# Caenorhabditis elegans Alcohol/Ribitol Dehydrogenase family (ard-1)

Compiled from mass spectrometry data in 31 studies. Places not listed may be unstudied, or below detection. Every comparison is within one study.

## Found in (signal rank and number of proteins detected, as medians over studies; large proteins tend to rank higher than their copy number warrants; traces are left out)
- intestine — no. 210 of 2100 (1 study)
- dauer larva — no. 270 of 3100 (1 study)
- whole organism — no. 330 of 4100 (6 studies, 250 to 530)
- whole animal — no. 350 of 4700 (4 studies, 290 to 630)
- larva — no. 370 of 3300 (1 study)
- whole body — no. 390 of 3300 (8 studies, middle half 330 to 450)
- whole worm — no. 290 of 1400 (1 study)
- young adult — no. 420 of 3000 (4 studies, 160 to 680)
- adult worm — no. 360 of 2100 (1 study)
- gonad — no. 400 of 2500 (1 study)
- L4 larva — no. 470 of 1700 (1 study)
- germline — no. 420 of 720 (1 study)
- embryo — no. 860 of 1900 (1 study)

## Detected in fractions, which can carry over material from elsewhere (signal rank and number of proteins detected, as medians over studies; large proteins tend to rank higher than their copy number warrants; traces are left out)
- whole-animal lysate, soluble fraction — no. 410 of 4000 (1 study)
- whole animal, insoluble fraction — no. 570 of 3900 (1 study)

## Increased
- day 5 vs day 1 of adulthood, wild type, in whole adult C. elegans worms: 1.6x (n=4)
- daf-2(e1370) vs wild type, both at day 15 of adulthood, in whole adult C. elegans worms: 2.4x (n=4)

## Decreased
- day 6 vs day 0, wild type, in insoluble protein aggregates from Caenorhabditis elegans: 3.3x (n=3)
- added Hsp16.2 vs no added chaperone, in insoluble fraction of lysate from non-synchronized hsp-17 deletion Caenorhabditis elegans heated at 37 °C: 1.9x (n=4)
- day 15 vs day 1 of adulthood, wild type, in whole adult C. elegans worms: 1.8x (n=4)

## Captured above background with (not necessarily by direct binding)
- Sip1 pull-down vs pre-immune serum control, at 20 °C, in antiserum co-immunoprecipitations from lysate of mixed-stage Caenorhabditis elegans worms: 2.7x (n=3)

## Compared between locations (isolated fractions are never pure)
- gonad vs intestine, single-worm tissue, in Caenorhabditis elegans: 3x lower (n=6)
- gonad vs intestine, tissue pooled from five worms, in Caenorhabditis elegans: 3.9x lower (n=4)
- gonad vs intestine, in Caenorhabditis elegans: 3.4x lower (n=3)